## DnaJ heat shock protein family (Hsp40) member C11 (DNAJC11), Macaca fascicularis

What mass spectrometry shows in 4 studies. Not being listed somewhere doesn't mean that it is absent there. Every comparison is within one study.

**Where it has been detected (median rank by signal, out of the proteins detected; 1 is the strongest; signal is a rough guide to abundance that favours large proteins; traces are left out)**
sperm  no. 540 of 1500 (1 study)
cerebral cortex  no. 2100 of 5300 (1 study)
liver  no. 2000 of 4300 (1 study)
spinal cord  no. 2600 of 5200 (1 study)

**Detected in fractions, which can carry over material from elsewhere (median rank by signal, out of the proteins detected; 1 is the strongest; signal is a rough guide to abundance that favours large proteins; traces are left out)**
cerebral cortex, synaptosomes  no. 2000 of 7900 (1 study)